## DIRAS family GTPase 2 (Diras2), Rattus norvegicus

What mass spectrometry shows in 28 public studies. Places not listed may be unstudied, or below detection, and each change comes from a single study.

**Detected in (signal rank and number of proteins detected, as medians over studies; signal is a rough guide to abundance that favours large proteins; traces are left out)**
hippocampus — no. 730 of 4400 (9 studies, middle half 680 to 1000)
cerebellum molecular layer — no. 910 of 5100 (1 study)
frontal cortex — no. 1000 of 5800 (2 studies, 650 to 1400)
neocortex — no. 820 of 3300 (1 study)
medial prefrontal cortex — no. 990 of 4500 (1 study)
brain — no. 960 of 3600 (4 studies, 610 to 1900)
medial amygdala — no. 1200 of 4500 (1 study)
nucleus accumbens — no. 1500 of 5900 (2 studies, 1400 to 1600)
cortical neurons — no. 1400 of 3300 (2 studies, 1100 to 1700)
cerebellar white matter — no. 2000 of 4900 (1 study)
spinal cord — no. 2400 of 6700 (2 studies, 960 to 3800)
trigeminal ganglion — no. 2300 of 4800 (1 study)
neurointermediate lobe of pituitary — no. 3100 of 7400 (2 studies, 2200 to 3900)

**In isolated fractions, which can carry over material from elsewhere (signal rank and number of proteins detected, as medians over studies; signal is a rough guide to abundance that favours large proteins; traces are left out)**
brain, synaptic vesicles — no. 430 of 3200 (1 study)
frontal cortex, synaptosomes — no. 680 of 6700 (1 study)
hippocampus, synaptoneurosomes — no. 880 of 3800 (1 study)

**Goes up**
palmitate 0.4 mM (24 h) vs untreated [rat INS-1E insulinoma cells]: 2.3× (n=2)

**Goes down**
thapsigargin 200 nM (16 h) vs untreated [rat INS-1E insulinoma cells]: 1.5× (n=2)
thapsigargin 200 nM (24 h) vs untreated [rat INS-1E insulinoma cells]: 1.5× (n=2)